# MYO1D Unconventional myosin-Id in Homo sapiens (entries 1 to 272 of 818)

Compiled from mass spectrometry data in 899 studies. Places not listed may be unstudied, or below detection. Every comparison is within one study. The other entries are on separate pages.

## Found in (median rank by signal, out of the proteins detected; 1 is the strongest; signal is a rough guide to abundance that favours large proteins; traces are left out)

- K029A cells [no. 52 of 6600 (1 study)]
- valve interstitial cells [no. 130 of 7600 (1 study)]
- Tig120 fibroblasts [no. 100 of 3500 (1 study)]
- osteoblasts [no. 200 of 7100 (1 study)]
- colon goblet cells [no. 210 of 6800 (1 study)]
- LS180 cells [no. 290 of 11000 (1 study)]
- bone marrow-derived mesenchymal stromal cells [no. 73 of 650 (1 study)]
- endothelial cells [no. 190 of 4300 (1 study)]
- mitral valve [no. 160 of 3000 (1 study)]
- synovial fibroblasts [no. 240 of 6000 (1 study)]
- iris [no. 190 of 2800 (1 study)]
- MCF7 and T47D cells [no. 350 of 7400 (1 study)]
- kidney tubular epithelial cells [no. 410 of 9200 (1 study)]
- iPSC-derived retinal pigment epithelium [no. 380 of 7600 (1 study)]
- pancreatic neuroendocrine neoplasm [no. 360 of 7000 (1 study)]
- N/TERT-1 keratinocytes [no. 360 of 6900 (1 study)]
- cartilage chondrocytes [no. 240 of 3100 (1 study)]
- nasal mucosa [no. 290 of 4000 (1 study)]
- liver spheroids [no. 360 of 5900 (1 study)]
- hepatic stellate cells [no. 390 of 6400 (1 study)]
- SNU-C5 cells (Homo sapiens with Escherichia coli) [no. 480 of 9100 (1 study)]
- dermal microvascular endothelial cells [no. 400 of 6500 (1 study)]
- cultured adipocytes [no. 400 of 6000 (1 study)]
- SNU-C5 cells [no. 470 of 8000 (1 study)]
- colon mucosa [no. 330 of 3700 (4 studies, 260 to 490)]
- thoracic aorta [no. 460 of 6800 (1 study)]
- glomerulus [no. 240 of 1700 (4 studies, 140 to 740)]
- pheochromocytoma cells [no. 350 of 3600 (1 study)]
- Caco-2 cells (Homo sapiens with Severe acute respiratory syndrome coronavirus 2) [no. 410 of 5100 (4 studies, 220 to 710)]
- ileum [no. 350 of 3500 (1 study)]
- transplanted colon organoids [no. 410 of 4700 (1 study)]
- synovial membrane [no. 500 of 7000 (1 study)]
- skin-derived mast cells [no. 400 of 4100 (1 study)]
- colorectal adenoma [no. 460 of 5200 (2 studies, 340 to 580)]
- Caco-2 cells [no. 450 of 4900 (6 studies, 220 to 2800)]
- SW480 and SW620 cells [no. 400 of 3700 (1 study)]
- exocrine pancreas parenchyma [no. 330 of 2500 (1 study)]
- carotid atherosclerotic plaque [no. 370 of 3000 (2 studies, 260 to 480)]
- SW480 cells [no. 560 of 6700 (8 studies, middle half 350 to 1000)]
- enteroids [no. 560 of 6300 (1 study)]
- thyroid gland [no. 440 of 4000 (3 studies, 340 to 790)]
- colon [no. 460 of 4300 (8 studies, middle half 270 to 730)]
- terminal ileum [no. 280 of 1500 (1 study)]
- pancreatic stroma [no. 320 of 2000 (1 study)]
- 3D intestinal model [no. 240 of 1100 (1 study)]
- proximal colon [no. 290 of 1600 (1 study)]
- iPSC-derived microglia [no. 590 of 6500 (3 studies, 580 to 2000)]
- trophoblast stem cells [no. 540 of 5200 (2 studies, 220 to 860)]
- TT cells [no. 670 of 8100 (1 study)]
- infrarenal aorta [no. 370 of 2300 (1 study)]
- GP2d cells [no. 600 of 6200 (1 study)]
- meninges [no. 430 of 3100 (1 study)]
- glomeruli [no. 310 of 1600 (3 studies, 120 to 620)]
- white matter [no. 400 of 2600 (5 studies, 200 to 980)]
- HBLAK cells [no. 380 of 2400 (1 study)]
- intestinal epithelial cell monolayers [no. 580 of 5500 (1 study)]
- urothelial cells (Homo sapiens with BK polyomavirus) [no. 680 of 7500 (1 study)]
- gingival fibroblasts (Homo sapiens with Human alphaherpesvirus 1) [no. 570 of 5200 (1 study)]
- colorectal cancer organoids [no. 640 of 6200 (3 studies, 320 to 1600)]
- intestinal organoid monolayers (Homo sapiens with microbial community) [no. 650 of 6300 (1 study)]
- urothelial cells [no. 710 of 7500 (1 study)]
- pancreatic tumor [no. 590 of 5100 (4 studies, 210 to 940)]
- organotypic epidermis [no. 690 of 6700 (1 study)]
- ascending colon [no. 400 of 2300 (1 study)]
- 1BR3-hTERT cells [no. 730 of 7400 (1 study)]
- LS1034 cells [no. 760 of 7900 (1 study)]
- KM12L4a cells [no. 650 of 5600 (1 study)]
- articular chondrocytes [no. 730 of 7200 (1 study)]
- KM12C cells [no. 720 of 6800 (1 study)]
- craniopharyngioma [no. 530 of 3600 (1 study)]
- NCI-H1568 cells [no. 750 of 7200 (1 study)]
- bone marrow plasma cells [no. 680 of 5900 (1 study)]
- cervical squamous cell carcinoma cells [no. 720 of 6300 (1 study)]
- Calu-3 cells (Homo sapiens with Severe acute respiratory syndrome coronavirus 2) [no. 780 of 7400 (4 studies, 610 to 1600)]
- distal colon [no. 360 of 1600 (1 study)]
- KM12SM cells [no. 750 of 6700 (1 study)]
- muscle-tendon tissue [no. 510 of 3000 (1 study)]
- KM12 cells [no. 690 of 5500 (2 studies, 480 to 900)]
- cartilage [no. 230 of 620 (1 study)]
- aortic valve [no. 580 of 3800 (1 study)]
- 3D intestinal model (Homo sapiens with Entamoeba histolytica) [no. 340 of 1200 (1 study)]
- adipose tissue mast cells [no. 520 of 3000 (1 study)]
- small intestine epithelium [no. 290 of 890 (1 study)]
- BxPC-3 cells [no. 570 of 3300 (3 studies, 560 to 1500)]
- brainstem [no. 620 of 4000 (1 study)]
- pancreatic ductal adenocarcinoma xenograft (Homo sapiens with Mus musculus) [no. 520 of 2800 (1 study)]
- cultured breast cell line [no. 830 of 6900 (1 study)]
- temporal artery [no. 650 of 4200 (1 study)]
- nasal epithelium ALI culture [no. 660 of 4300 (1 study)]
- HFFF2 cells [no. 830 of 6700 (1 study)]
- substantia nigra [no. 730 of 5000 (2 studies, 510 to 950)]
- kidney tubulointerstitium [no. 850 of 6800 (1 study)]
- ileal surface epithelium [no. 340 of 1100 (1 study)]
- ES-2 cells [no. 740 of 4800 (1 study)]
- coronary artery smooth muscle cells [no. 640 of 3600 (2 studies, 540 to 740)]
- KYSE-270 cells [no. 980 of 8300 (1 study)]
- internal thoracic artery endothelial cells [no. 590 of 3000 (1 study)]
- blood outgrowth endothelial cells [no. 990 of 8300 (1 study)]
- NUGC-4 cells [no. 530 of 2300 (1 study)]
- nasal epithelium ALI culture (Homo sapiens with Severe acute respiratory syndrome coronavirus 2) [no. 730 of 4300 (1 study)]
- entorhinal cortex [no. 780 of 4800 (1 study)]
- gastric cancer cell lines [no. 970 of 7500 (1 study)]
- jejunal mucosa [no. 910 of 6400 (1 study)]
- RT-112 cells [no. 580 of 2600 (1 study)]
- pancreatic tumor stroma [no. 500 of 1900 (1 study)]
- skin mast cells [no. 620 of 2900 (1 study)]
- colon organoids [no. 670 of 3300 (3 studies, 220 to 1200)]
- gastric tumor stroma [no. 460 of 1500 (1 study)]
- MNT-1 cells [no. 890 of 5800 (2 studies, 770 to 1000)]
- colorectal tumor [no. 750 of 4000 (5 studies, 620 to 1200)]
- honeycomb cyst airway [no. 710 of 3500 (1 study)]
- prostate cancer organoids [no. 1000 of 7100 (1 study)]
- bone marrow mesenchymal stromal cells [no. 840 of 4800 (2 studies, 680 to 990)]
- Ewing sarcoma cells [no. 1000 of 7300 (1 study)]
- LNCaP AI cells [no. 1000 of 6700 (1 study)]
- SK-BR-3 cells [no. 910 of 5600 (1 study)]
- jejunal enterocytes [no. 960 of 6200 (1 study)]
- Calu-3 cells [no. 1100 of 7400 (2 studies, 540 to 1600)]
- uterosacral ligament [no. 360 of 870 (1 study)]
- MKN45 cells [no. 610 of 2400 (1 study)]
- CA1 region of hippocampus [no. 910 of 5300 (1 study)]
- epidermal keratinocytes [no. 730 of 3400 (2 studies, 510 to 950)]
- VM-Cub-1 cells [no. 620 of 2400 (1 study)]
- sperm [no. 920 of 5000 (5 studies, 510 to 3500)]
- arterial media [no. 340 of 670 (1 study)]
- MDA-MB-468 cells [no. 1000 of 6200 (4 studies, 510 to 1600)]
- SU.86.86 cells [no. 1200 of 7900 (1 study)]
- ovarian tumor [no. 1100 of 7300 (3 studies, 1000 to 3100)]
- pancreatic tumor epithelium [no. 750 of 3200 (1 study)]
- skin [no. 780 of 3400 (9 studies, middle half 520 to 970)]
- adrenal gland [no. 1100 of 6300 (3 studies, 1000 to 1800)]
- low-grade serous ovarian cancer cells [no. 780 of 3400 (1 study)]
- liver metastasis [no. 1100 of 7000 (1 study)]
- proximal tubular epithelial cells [no. 1100 of 6400 (1 study)]
- low-grade serous ovarian carcinoma cell lines [no. 1000 of 5500 (1 study)]
- kidney tubules [no. 950 of 5000 (1 study)]
- IGROV1 cells [no. 980 of 5200 (1 study)]
- patient-derived tumoroids [no. 1100 of 6600 (1 study)]
- SCC13 cells [no. 910 of 4400 (1 study)]
- mesangial cells [no. 1100 of 6800 (1 study)]
- intestine [no. 680 of 2400 (2 studies, 310 to 1000)]
- pancreatic islets [no. 960 of 4700 (3 studies, 560 to 1200)]
- UPMD2 cells [no. 790 of 3200 (1 study)]
- myospheres [no. 700 of 2500 (1 study)]
- giant cell tumor of bone cells [no. 1200 of 7000 (1 study)]
- olfactory neuroepithelial cells [no. 760 of 2900 (1 study)]
- esophagus [no. 960 of 4600 (4 studies, 320 to 2000)]
- Merkel cell carcinoma xenograft tumor (Homo sapiens with Mus musculus) [no. 1500 of 11000 (1 study)]
- SK-N-SH cells (Homo sapiens with Severe acute respiratory syndrome coronavirus 2) [no. 970 of 4600 (1 study)]
- BT-20 cells [no. 1300 of 8100 (1 study)]
- aortic endothelial cells [no. 1100 of 6100 (2 studies, 700 to 1500)]
- small airway [no. 730 of 2600 (1 study)]
- SK-N-SH cells [no. 820 of 3300 (1 study)]
- NCI-H660 cells [no. 1400 of 9500 (1 study)]
- pancreas [no. 970 of 4500 (5 studies, 810 to 1100)]
- skin fibroblasts [no. 900 of 3900 (10 studies, middle half 430 to 1100)]
- SK-OV-3 cells [no. 1000 of 4800 (3 studies, 520 to 1400)]
- bone marrow mesenchymal stem cells [no. 1200 of 7100 (1 study)]
- occipital artery [no. 940 of 4200 (1 study)]
- fibroblastic foci [no. 660 of 2000 (2 studies, 430 to 890)]
- Ewing sarcoma xenograft tumors (Homo sapiens with Mus musculus) [no. 1100 of 5600 (1 study)]
- perirhinal cortex [no. 1000 of 4900 (1 study)]
- foreskin fibroblasts [no. 810 of 3000 (3 studies, 410 to 1500)]
- skin tumor [no. 1200 of 6500 (1 study)]
- dermal fibroblasts [no. 1100 of 5300 (10 studies, middle half 610 to 1400)]
- tumor [no. 1200 of 6200 (1 study)]
- 293T cells (Homo sapiens with Severe acute respiratory syndrome coronavirus 2) [no. 1300 of 7600 (1 study)]
- AGS cells [no. 1100 of 5300 (3 studies, 870 to 1600)]
- MEL202 R625G-DEG cells [no. 1400 of 7900 (1 study)]
- BJ fibroblasts [no. 760 of 2500 (1 study)]
- HaCaT cells (Homo sapiens with Human alphaherpesvirus 1) [no. 1200 of 5800 (1 study)]
- rectal cancer [no. 990 of 4000 (1 study)]
- hippocampus [no. 1000 of 4100 (4 studies, 810 to 1100)]
- breast [no. 1200 of 5900 (3 studies, 790 to 1500)]
- NT2-D1 cells [no. 1100 of 5000 (1 study)]
- epithelium overlying fibroblastic foci [no. 790 of 2500 (1 study)]
- NIH:OVCAR-3 cells [no. 1100 of 4900 (1 study)]
- retinal pigment epithelium [no. 1400 of 7100 (1 study)]
- epidermis [no. 650 of 1600 (2 studies, 410 to 880)]
- HFF-1 cells (Homo sapiens with Human betaherpesvirus 5) [no. 1100 of 5100 (1 study)]
- femoral artery [no. 980 of 3600 (1 study)]
- RERF-LC-KJ cells [no. 940 of 3300 (1 study)]
- choroid plexus organoids [no. 1300 of 6300 (1 study)]
- cardiac endothelial cells [no. 1500 of 8400 (1 study)]
- prefrontal cortex [no. 1200 of 4900 (2 studies, 530 to 1800)]
- JJN-3 cells [no. 1500 of 8400 (1 study)]
- metastatic pancreatic ductal adenocarcinoma tumor [no. 1400 of 7000 (1 study)]
- placenta barrier model [no. 1400 of 7000 (1 study)]
- HFF-1 cells (Homo sapiens with Monkeypox virus) [no. 930 of 3000 (1 study)]
- SK-N-SH cells (Homo sapiens with Japanese encephalitis virus) [no. 960 of 3200 (1 study)]
- SK-N-SH cells (Homo sapiens with West Nile virus) [no. 960 of 3200 (1 study)]
- SW48 cells [no. 1000 of 3400 (1 study)]
- endothelial colony forming cells [no. 1600 of 8300 (1 study)]
- SKOV3-IP1 cells [no. 1400 of 6300 (1 study)]
- iPSC-derived cardiac cells [no. 1400 of 6800 (1 study)]
- Capan-2 cells [no. 1000 of 3700 (2 studies, 1000 to 1100)]
- 451Lu cells [no. 1100 of 4000 (1 study)]
- fibroblasts [no. 1300 of 5700 (4 studies, 560 to 2300)]
- CaOV3 cells [no. 1200 of 5000 (1 study)]
- ovarian carcinoma [no. 1200 of 4400 (1 study)]
- KURAMOCHI cells [no. 1200 of 5100 (1 study)]
- NUGC cells [no. 830 of 2200 (1 study)]
- HT-29 cells [no. 1500 of 7100 (6 studies, 830 to 4300)]
- brown adipocytes [no. 970 of 3100 (1 study)]
- SW1463 cells [no. 1600 of 8600 (1 study)]
- PSN1 cells [no. 1700 of 8900 (1 study)]
- dermal lymphatic endothelial cells [no. 1200 of 4600 (1 study)]
- lung endothelial cells [no. 1600 of 8500 (1 study)]
- fibroblasts (Homo sapiens with Human betaherpesvirus 5) [no. 1500 of 6900 (1 study)]
- pancreatic β-like cell spheroids [no. 870 of 2400 (1 study)]
- liver sinusoidal endothelial cells [no. 1500 of 6800 (1 study)]
- bone marrow stromal stem cells [no. 1100 of 3700 (1 study)]
- HFF cells infected with parasites (Toxoplasma gondii with Homo sapiens) [no. 1200 of 4000 (1 study)]
- Huh7 cells (Homo sapiens with SARS coronavirus) [no. 1500 of 6500 (1 study)]
- SW620 cells [no. 1500 of 6700 (4 studies, 1300 to 2900)]
- HFFF2 cells (Homo sapiens with Human betaherpesvirus 5) [no. 1500 of 6800 (1 study)]
- carotid artery [no. 850 of 2200 (1 study)]
- bile [no. 830 of 2000 (2 studies, 570 to 1100)]
- kidney endothelial cells [no. 1700 of 8500 (1 study)]
- microglia [no. 1600 of 7200 (1 study)]
- pancreatic duct-like organoids [no. 1300 of 5200 (2 studies, 930 to 1800)]
- melanoma [no. 1600 of 7300 (3 studies, 450 to 3400)]
- placental villi [no. 1100 of 3200 (1 study)]
- pleura [no. 1400 of 5500 (1 study)]
- skull bone marrow [no. 1300 of 4300 (1 study)]
- ovary [no. 1100 of 3600 (2 studies, 890 to 1400)]
- OKF6/TERT1 cells [no. 1200 of 4100 (1 study)]
- Huh7 cells (Homo sapiens with MERS coronavirus) [no. 1600 of 6900 (1 study)]
- SK-MEL-28 cells [no. 1600 of 7000 (2 studies, 1300 to 1900)]
- AsPC-1 cells [no. 1200 of 4000 (3 studies, 640 to 2100)]
- bronchial epithelial cells (Homo sapiens with Severe acute respiratory syndrome-related coronavirus) [no. 1400 of 5400 (1 study)]
- cardiac fibroblasts [no. 1100 of 3200 (2 studies, 1000 to 1200)]
- bronchial epithelial cells (Homo sapiens with Severe acute respiratory syndrome coronavirus 2) [no. 1400 of 5400 (1 study)]
- N/TERT keratinocytes [no. 1300 of 4700 (1 study)]
- prostate cancer cells [no. 1800 of 8400 (2 studies, 1700 to 1900)]
- bronchial epithelial cells [no. 1300 of 4600 (2 studies, 1200 to 1500)]
- HepAD38 cells [no. 1300 of 4400 (1 study)]
- Flp-In T-REx 293 cells [no. 1800 of 8300 (1 study)]
- cerebral cortex [no. 1500 of 5500 (4 studies, 1300 to 1500)]
- liver endothelial cells [no. 1800 of 8400 (1 study)]
- HUVEC [no. 1600 of 6500 (5 studies, 760 to 2700)]
- kidney [no. 1300 of 3900 (5 studies, 790 to 1900)]
- Expi293F cells [no. 1200 of 3400 (1 study)]
- sonicate fluid [no. 1100 of 2700 (1 study)]
- mesenchymal stem cells [no. 1600 of 6300 (3 studies, 1500 to 1700)]
- VCaP cells [no. 1600 of 6300 (2 studies, 620 to 2600)]
- olfactory mucosa [no. 1200 of 3300 (1 study)]
- keratinocytes [no. 1300 of 4200 (4 studies, 1000 to 2100)]
- UPMM3 cells [no. 1200 of 3200 (1 study)]
- exocrine pancreas [no. 1600 of 5800 (2 studies, 1400 to 1700)]
- oral squamous cell carcinoma [no. 1400 of 4600 (1 study)]
- duodenum [no. 790 of 1500 (1 study)]
- DLD-1 cells [no. 1300 of 3800 (9 studies, middle half 870 to 1500)]
- oral squamous cell carcinoma tissue [no. 850 of 1700 (1 study)]
- BJ-5ta cells [no. 1700 of 6400 (1 study)]
- Panc 10.05 cells [no. 1600 of 5500 (1 study)]
- jejunal enteroids [no. 1800 of 6700 (1 study)]
- kidney cortex [no. 1500 of 4600 (2 studies, 860 to 2100)]
- MM.1S cells [no. 1600 of 5400 (7 studies, 360 to 2000)]
- HFFF-TERT fibroblasts (Homo sapiens with Human betaherpesvirus 5) [no. 1800 of 7000 (2 studies, 1200 to 2400)]
- lung [no. 1300 of 3400 (9 studies, middle half 900 to 1500)]
- menstrual blood-derived mesenchymal stem cells [no. 780 of 1300 (1 study)]
- cancer cell lines [no. 1800 of 6600 (1 study)]
- lung microvascular endothelial cells [no. 1500 of 4600 (1 study)]
- brain endothelial cells [no. 2000 of 8500 (1 study)]
- olfactory bulb [no. 1300 of 3300 (1 study)]
- pancreatic stellate cells [no. 1200 of 2800 (2 studies, 860 to 1400)]
- paraganglioma [no. 1300 of 3500 (1 study)]
- MCF7-TR cells [no. 1200 of 3100 (1 study)]
- MCF10A cells [no. 1700 of 6000 (8 studies, middle half 1400 to 2200)]
- intervertebral disc (Homo sapiens with Mycobacterium tuberculosis) [no. 840 of 1400 (1 study)]
- QBI-293 cells [no. 1900 of 7000 (1 study)]